== LIM zinc-binding domain-containing protein (Pdlim2), Cavia porcellus ==

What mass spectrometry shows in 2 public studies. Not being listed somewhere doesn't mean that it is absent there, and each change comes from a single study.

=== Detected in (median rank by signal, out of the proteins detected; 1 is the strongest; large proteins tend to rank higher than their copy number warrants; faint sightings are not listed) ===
choroid  #3600 of 6700 (1 study)
sclera  #3700 of 6100 (1 study)

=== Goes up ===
aortic constriction plus isoproterenol heart failure vs sham control [left ventricle free wall of guinea pig hearts]: 1.4-fold (n=4)

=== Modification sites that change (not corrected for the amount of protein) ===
S87 phosphorylation (XP_003479705.2): aortic constriction plus isoproterenol heart failure vs sham control [left ventricle free wall of guinea pig hearts]: 1.4-fold lower (n=4)